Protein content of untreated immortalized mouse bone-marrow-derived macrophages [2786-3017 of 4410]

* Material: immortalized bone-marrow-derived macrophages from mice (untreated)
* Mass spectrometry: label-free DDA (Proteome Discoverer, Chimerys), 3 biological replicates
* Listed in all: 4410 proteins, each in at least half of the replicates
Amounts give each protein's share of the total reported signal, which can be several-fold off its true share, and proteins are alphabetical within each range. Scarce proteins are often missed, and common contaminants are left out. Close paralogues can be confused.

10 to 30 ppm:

| gene | accession | protein |
| --- | --- | --- |
| Abcd3 | P55096 | ATP-binding cassette sub-family D member 3 |
| Acad8 | Q9D7B6 | Isobutyryl-CoA dehydrogenase, mitochondrial |
| Acadsb | Q9DBL1 | Short/branched chain specific acyl-CoA dehydrogenase, mitochondrial |
| Add3 | Q9QYB5 | Gamma-adducin |
| Anapc1 | P53995 | Anaphase-promoting complex subunit 1 |
| Ap5z1 | Q3U829 | AP-5 complex subunit zeta-1 |
| Atg4b | Q8BGE6 | Cysteine protease ATG4B |
| Atp1a3 | Q6PIC6 | Sodium/potassium-transporting ATPase subunit alpha-3 |
| Atp5mf | P56135 | ATP synthase F(0) complex subunit f, mitochondrial |
| Atp6ap2 | Q9CYN9 | Renin receptor |
| Bccip | Q9CWI3 | BRCA2 and CDKN1A-interacting protein |
| Bnip3 | O55003 | BCL2/adenovirus E1B 19 kDa protein-interacting protein 3 |
| Bud23 | Q9CY21 | 18S rRNA (guanine-N(7))-methyltransferase |
| C1d | O35473 | Nuclear nucleic acid-binding protein C1D |
| Camk2g | Q923T9 | Calcium/calmodulin-dependent protein kinase type II subunit gamma |
| Camkk2 | Q8C078 | Calcium/calmodulin-dependent protein kinase kinase 2 |
| Ccdc43 | Q9CR29 | Coiled-coil domain-containing protein 43 |
| Ccdc6 | D3YZP9 | Coiled-coil domain-containing protein 6 |
| Ccl9 | P51670 | C-C motif chemokine 9 |
| Ccz1 | Q8C1Y8 | Vacuolar fusion protein CCZ1 homolog |
| Cd44 | P15379 | CD44 antigen |
| Cdc26 | Q99JP4 | Anaphase-promoting complex subunit CDC26 |
| Cetn2 | Q9R1K9 | Centrin-2 |
| Cnot2 | Q8C5L3 | CCR4-NOT transcription complex subunit 2 |
| Cog5 | Q8C0L8 | Conserved oligomeric Golgi complex subunit 5 |
| Cox6c | Q9CPQ1 | Cytochrome c oxidase subunit 6C |
| Cpsf4 | Q8BQZ5 | Cleavage and polyadenylation specificity factor subunit 4 |
| Ctla2b | P12400 | Protein CTLA-2-beta |
| Cutc | Q9D8X1 | Copper homeostasis protein cutC homolog |
| Cyfip2 | Q5SQX6 | Cytoplasmic FMR1-interacting protein 2 |
| Cyp20a1 | Q8BKE6 | Cytochrome P450 20A1 |
| Dcun1d5 | Q9CXV9 | DCN1-like protein 5 |
| Ddx51 | Q6P9R1 | ATP-dependent RNA helicase DDX51 |
| Dgkh | D3YXJ0 | Diacylglycerol kinase eta |
| Dhx36 | Q8VHK9 | ATP-dependent DNA/RNA helicase DHX36 |
| Dnaaf5 | B9EJR8 | Dynein axonemal assembly factor 5 |
| Dnajb6 | O54946 | DnaJ homolog subfamily B member 6 |
| Dph1 | Q5NCQ5 | 2-(3-amino-3-carboxypropyl)histidine synthase subunit 1 |
| Drap1 | Q9D6N5 | Dr1-associated corepressor |
| Dus3l | Q91XI1 | tRNA-dihydrouridine(47) synthase [NAD(P)(+)]-like |
| Eed | Q921E6 | Polycomb protein EED |
| Eefsec | Q9JHW4 | Selenocysteine-specific elongation factor |
| Eif1ax | Q8BMJ3 | Eukaryotic translation initiation factor 1A, X-chromosomal |
| Eif4e2 | Q8BMB3 | Eukaryotic translation initiation factor 4E type 2 |
| Eif4enif1 | Q9EST3 | Eukaryotic translation initiation factor 4E transporter |
| Eif4g3 | Q80XI3 | Eukaryotic translation initiation factor 4 gamma 3 |
| Elp5 | Q99L85 | Elongator complex protein 5 |
| Eml4 | Q3UMY5 | Echinoderm microtubule-associated protein-like 4 |
| Ep300 | B2RWS6 | Histone acetyltransferase p300 |
| Ephx1 | Q9D379 | Epoxide hydrolase 1 |
| Epn1 | Q80VP1 | Epsin-1 |
| Ercc3 | P49135 | General transcription and DNA repair factor IIH helicase/translocase subunit XPB |
| Evi2b | Q8VD58 | Protein EVI2B |
| Exosc10 | P56960 | Exosome complex component 10 |
| Fam162a | Q9D6U8 | Protein FAM162A |
| Fam91a1 | Q3UVG3 | Protein FAM91A1 |
| Fcgr2 | P08101 | Low affinity immunoglobulin gamma Fc region receptor II |
| Fech | P22315 | Ferrochelatase, mitochondrial |
| Ferry3 | Q91YN0 | FERRY endosomal RAB5 effector complex subunit 3 |
| Frmd8 | Q3UFK8 | FERM domain-containing protein 8 |
| Fuca1 | Q99LJ1 | Tissue alpha-L-fucosidase |
| Gabpa | Q00422 | GA-binding protein alpha chain |
| Galnt7 | Q80VA0 | N-acetylgalactosaminyltransferase 7 |
| Gemin6 | Q9CX53 | Gem-associated protein 6 |
| Gga2 | Q6P5E6 | ADP-ribosylation factor-binding protein GGA2 |
| Gid8 | Q9D7M1 | Glucose-induced degradation protein 8 homolog |
| Glyr1 | Q922P9 | Cytokine-like nuclear factor N-PAC |
| Golga5 | Q9QYE6 | Golgin subfamily A member 5 |
| Gopc | Q8BH60 | Golgi-associated PDZ and coiled-coil motif-containing protein |
| Gpkow | Q56A08 | G-patch domain and KOW motifs-containing protein |
| Grsf1 | Q8C5Q4 | G-rich sequence factor 1 |
| Gtf2a2 | Q80ZM7 | Transcription initiation factor IIA subunit 2 |
| Gtf3c2 | Q8BL74 | General transcription factor 3C polypeptide 2 |
| H2ax | P27661 | Histone H2AX |
| H6pd | Q8CFX1 | GDH/6PGL endoplasmic bifunctional protein |
| Hdac2 | P70288 | Histone deacetylase 2 |
| Hdac6 | Q9Z2V5 | Protein deacetylase HDAC6 |
| Hddc2 | Q3SXD3 | 5'-deoxynucleotidase HDDC2 |
| Heatr5b | Q8C547 | HEAT repeat-containing protein 5B |
| Helz2 | E9QAM5 | 3'-5' exoribonuclease HELZ2 |
| Hmg20a | Q9DC33 | High mobility group protein 20A |
| Hsdl2 | Q2TPA8 | Hydroxysteroid dehydrogenase-like protein 2 |
| Iah1 | Q9DB29 | Isoamyl acetate-hydrolyzing esterase 1 homolog |
| Ifi205a | Q8CGE8 | Interferon-activable protein 205-A |
| Ifih1 | Q8R5F7 | Interferon-induced helicase C domain-containing protein 1 |
| Ifit1 | Q64282 | Antiviral innate immune response effector IFIT1 |
| Ifrd1 | P19182 | Interferon-related developmental regulator 1 |
| Ikbke | Q9R0T8 | Inhibitor of nuclear factor kappa-B kinase subunit epsilon |
| Ikbkg | O88522 | NF-kappa-B essential modulator |
| Il16 | O54824 | Pro-interleukin-16 |
| Ints4 | Q8CIM8 | Integrator complex subunit 4 |
| Iqsec1 | Q8R0S2 | IQ motif and SEC7 domain-containing protein 1 |
| Irf2bpl | Q8K3X4 | Probable E3 ubiquitin-protein ligase IRF2BPL |
| Kif16b | B1AVY7 | Kinesin-like protein KIF16B |
| Kif3a | P28741 | Kinesin-like protein KIF3A |
| Klc2 | O88448 | Kinesin light chain 2 |
| Klhl9 | Q6ZPT1 | Kelch-like protein 9 |
| Krr1 | Q8BGA5 | KRR1 small subunit processome component homolog |
| Lacc1 | Q8BZT9 | Purine nucleoside phosphorylase LACC1 |
| Lactb | Q9EP89 | Serine beta-lactamase-like protein LACTB, mitochondrial |
| Lipe | P54310 | Hormone-sensitive lipase |
| Lrba | Q9ESE1 | Lipopolysaccharide-responsive and beige-like anchor protein |
| Lrrc25 | Q8K1T1 | Leucine-rich repeat-containing protein 25 |
| Lyrm4 | Q8K215 | LYR motif-containing protein 4 |
| Macir | Q8VEB3 | Macrophage immunometabolism regulator |
| Maged1 | Q9QYH6 | Melanoma-associated antigen D1 |
| Map2k4 | P47809 | Dual specificity mitogen-activated protein kinase kinase 4 |
| Mapk9 | Q9WTU6 | Mitogen-activated protein kinase 9 |
| Mbd3 | Q9Z2D8 | Methyl-CpG-binding domain protein 3 |
| Mcts1 | Q9DB27 | Malignant T-cell-amplified sequence 1 |
| Med24 | Q99K74 | Mediator of RNA polymerase II transcription subunit 24 |
| Mef2c | Q8CFN5 | Myocyte-specific enhancer factor 2C |
| Mettl26 | Q9DCS2 | Methyltransferase-like 26 |
| Mnat1 | P51949 | CDK-activating kinase assembly factor MAT1 |
| Morf4l2 | Q9R0Q4 | Mortality factor 4-like protein 2 |
| Mospd2 | Q9CWP6 | Motile sperm domain-containing protein 2 |
| Mrpl1 | Q99N96 | Large ribosomal subunit protein uL1m |
| Mrpl15 | Q9CPR5 | Large ribosomal subunit protein uL15m |
| Mrpl17 | Q9D8P4 | Large ribosomal subunit protein bL17m |
| Mrpl22 | Q8BU88 | Large ribosomal subunit protein uL22m |
| Mrpl40 | Q9Z2Q5 | Large ribosomal subunit protein mL40 |
| Mrpl47 | Q8K2Y7 | Large ribosomal subunit protein uL29m |
| Mrpl9 | Q99N94 | Large ribosomal subunit protein bL9m |
| Mrps15 | Q9DC71 | Small ribosomal subunit protein uS15m |
| Mrps30 | Q9D0G0 | Large ribosomal subunit protein mL65 |
| Mrps31 | Q61733 | Small ribosomal subunit protein mS31 |
| Mta1 | Q8K4B0 | Metastasis-associated protein MTA1 |
| Mtss1 | Q8R1S4 | Protein MTSS 1 |
| Mtx2 | O88441 | Metaxin-2 |
| Mylk | Q6PDN3 | Myosin light chain kinase, smooth muscle |
| Myo1f | P70248 | Unconventional myosin-If |
| Naxd | Q9CZ42 | ATP-dependent (S)-NAD(P)H-hydrate dehydratase |
| Ndufaf7 | Q9CWG8 | Protein arginine methyltransferase NDUFAF7, mitochondrial |
| Nek7 | Q9ES74 | Serine/threonine-protein kinase Nek7 |
| Nmd3 | Q99L48 | 60S ribosomal export protein NMD3 |
| Nol9 | Q3TZX8 | Polynucleotide 5'-hydroxyl-kinase NOL9 |
| Npc1 | O35604 | NPC intracellular cholesterol transporter 1 |
| Nrp1 | P97333 | Neuropilin-1 |
| Nubp1 | Q9R060 | Cytosolic Fe-S cluster assembly factor NUBP1 |
| Nup58 | Q8R332 | Nucleoporin p58/p45 |
| Pcm1 | Q9R0L6 | Pericentriolar material 1 protein |
| Pcyox1l | Q8C7K6 | Prenylcysteine oxidase 1-like |
| Pex7 | P97865 | Peroxisomal targeting signal 2 receptor |
| Pf4 | Q9Z126 | Platelet factor 4 |
| Pggt1b | Q8BUY9 | Geranylgeranyl transferase type-1 subunit beta |
| Pip4k2c | Q91XU3 | Phosphatidylinositol 5-phosphate 4-kinase type-2 gamma |
| Pld3 | O35405 | 5'-3' exonuclease PLD3 |
| Pofut2 | Q8VHI3 | GDP-fucose protein O-fucosyltransferase 2 |
| Polr1b | P70700 | DNA-directed RNA polymerase I subunit RPA2 |
| Ppil2 | Q9D787 | RING-type E3 ubiquitin-protein ligase PPIL2 |
| Ppp1r11 | Q8K1L5 | E3 ubiquitin-protein ligase PPP1R11 |
| Ppp3cb | P48453 | Serine/threonine-protein phosphatase 2B catalytic subunit beta isoform |
| Ppp4c | P97470 | Serine/threonine-protein phosphatase 4 catalytic subunit |
| Prim2 | P33610 | DNA primase large subunit |
| Prkacb | P68181 | cAMP-dependent protein kinase catalytic subunit beta |
| Ptcd3 | Q14C51 | Small ribosomal subunit protein mS39 |
| Ptk2 | P34152 | Focal adhesion kinase 1 |
| Ptprj | Q64455 | Receptor-type tyrosine-protein phosphatase eta |
| Rab5a | Q9CQD1 | Ras-related protein Rab-5A |
| Rab9a | Q9R0M6 | Ras-related protein Rab-9A |
| Rabif | Q91X96 | Guanine nucleotide exchange factor MSS4 |
| Rap1a | P62835 | Ras-related protein Rap-1A |
| Rasa3 | Q60790 | Ras GTPase-activating protein 3 |
| Rbm34 | Q8C5L7 | RNA-binding protein 34 |
| Rbm5 | Q91YE7 | RNA-binding protein 5 |
| Rbm7 | Q9CQT2 | RNA-binding protein 7 |
| Riok1 | Q922Q2 | Serine/threonine-protein kinase RIO1 |
| Riok2 | Q9CQS5 | Serine/threonine-protein kinase RIO2 |
| Rnaseh2b | Q80ZV0 | Ribonuclease H2 subunit B |
| Rnf214 | Q8BFU3 | RING finger protein 214 |
| Rp2 | Q9EPK2 | Protein XRP2 |
| Rplp1 | P47955 | Large ribosomal subunit protein P1 |
| Rpp25l | Q99JH1 | Ribonuclease P protein subunit p25-like protein |
| Rrm2 | P11157 | Ribonucleoside-diphosphate reductase subunit M2 |
| Rrp8 | Q9DB85 | Ribosomal RNA-processing protein 8 |
| Rsbn1 | Q80T69 | Lysine-specific demethylase 9 |
| Sar1a | P36536 | Small COPII coat GTPase SAR1A |
| Scrn3 | Q3TMH2 | Secernin-3 |
| Sec14l1 | A8Y5H7 | SEC14-like protein 1 |
| Sgms1 | Q8VCQ6 | Phosphatidylcholine:ceramide cholinephosphotransferase 1 |
| Sh3bgrl2 | Q8BG73 | SH3 domain-binding glutamic acid-rich-like protein 2 |
| Slc1a5 | P51912 | Neutral amino acid transporter B(0) |
| Slc2a6 | Q3UDF0 | Solute carrier family 2, facilitated glucose transporter member 6 |
| Slc35b2 | Q91ZN5 | Adenosine 3'-phospho 5'-phosphosulfate transporter 1 |
| Smap | Q9R0P4 | Small acidic protein |
| Smcr8 | Q3UMB5 | Guanine nucleotide exchange protein SMCR8 |
| Smg1 | Q8BKX6 | Serine/threonine-protein kinase SMG1 |
| Snx20 | Q9D2Y5 | Sorting nexin-20 |
| Spc24 | Q9D083 | Kinetochore protein Spc24 |
| Spcs3 | Q6ZWQ7 | Signal peptidase complex subunit 3 |
| Spg21 | Q9CQC8 | Maspardin |
| Ssna1 | Q9JJ94 | Microtubule nucleation factor SSNA1 |
| Ssr1 | Q9CY50 | Translocon-associated protein subunit alpha |
| Stambp | Q9CQ26 | STAM-binding protein |
| Stau1 | Q9Z108 | Double-stranded RNA-binding protein Staufen homolog 1 |
| Stk10 | O55098 | Serine/threonine-protein kinase 10 |
| Strip1 | Q8C079 | Striatin-interacting protein 1 |
| Sumf1 | Q8R0F3 | Formylglycine-generating enzyme |
| Tacc3 | Q9JJ11 | Transforming acidic coiled-coil-containing protein 3 |
| Taco1 | Q8K0Z7 | Translational activator of cytochrome c oxidase 1 |
| Taok1 | Q5F2E8 | Serine/threonine-protein kinase TAO1 |
| Tatdn1 | Q6P8M1 | Deoxyribonuclease TATDN1 |
| Tbc1d9b | Q5SVR0 | TBC1 domain family member 9B |
| Tex10 | Q3URQ0 | Testis-expressed protein 10 |
| Tfe3 | Q64092 | Transcription factor E3 |
| Thtpa | Q8JZL3 | Thiamine-triphosphatase |
| Tlr13 | Q6R5N8 | Toll-like receptor 13 |
| Tmlhe | Q91ZE0 | Trimethyllysine dioxygenase, mitochondrial |
| Tollip | Q9QZ06 | Toll-interacting protein |
| Tomm22 | Q9CPQ3 | Mitochondrial import receptor subunit TOM22 homolog |
| Trim32 | Q8CH72 | E3 ubiquitin-protein ligase TRIM32 |
| Trim35 | Q8C006 | E3 ubiquitin-protein ligase TRIM35 |
| Trmt1 | Q3TX08 | tRNA (guanine(26)-N(2))-dimethyltransferase |
| Trps1 | Q925H1 | Zinc finger transcription factor Trps1 |
| Tsc22d4 | Q9EQN3 | TSC22 domain family protein 4 |
| Ttc33 | Q9D6K7 | Tetratricopeptide repeat protein 33 |
| Txn2 | P97493 | Thioredoxin, mitochondrial |
| Ube2r2 | Q6ZWZ2 | Ubiquitin-conjugating enzyme E2 R2 |
| Ube3c | Q80U95 | Ubiquitin-protein ligase E3C |
| Ublcp1 | Q8BGR9 | Ubiquitin-like domain-containing CTD phosphatase 1 |
| Ubqln4 | Q99NB8 | Ubiquilin-4 |
| Ufd1 | P70362 | Ubiquitin recognition factor in ER-associated degradation protein 1 |
| Uqcrb | Q9D855 | Cytochrome b-c1 complex subunit 7 |
| Wasl | Q91YD9 | Actin nucleation-promoting factor WASL |
| Wdr41 | Q3UDP0 | WD repeat-containing protein 41 |
| Wdr73 | Q9CWR1 | Integrator complex assembly factor WDR73 |
| Wipi2 | Q80W47 | WD repeat domain phosphoinositide-interacting protein 2 |
| Xrn1 | P97789 | 5'-3' exoribonuclease 1 |
| Ydjc | Q14BV6 | Carbohydrate deacetylase |
| Zmiz1 | Q6P1E1 | Zinc finger MIZ domain-containing protein 1 |
| Znf326 | O88291 | DBIRD complex subunit ZNF326 |
| Znfx1 | Q8R151 | NFX1-type zinc finger-containing protein 1 |